== SNTB2 – Uncharacterized protein, Gallus gallus [R4GLT4] ==

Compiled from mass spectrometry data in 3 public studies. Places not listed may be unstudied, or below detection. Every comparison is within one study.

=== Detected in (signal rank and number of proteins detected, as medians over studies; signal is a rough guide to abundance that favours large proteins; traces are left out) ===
chondrogenic micromass culture; #3700 of 5900 (1 study)
bursa of Fabricius (Gallus gallus with Reticuloendotheliosis virus); #3600 of 5600 (1 study)

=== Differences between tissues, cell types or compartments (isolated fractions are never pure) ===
migrasomes (collagen) vs cell body, in Gallus gallus embryo cells: 2.2-fold higher (n=3)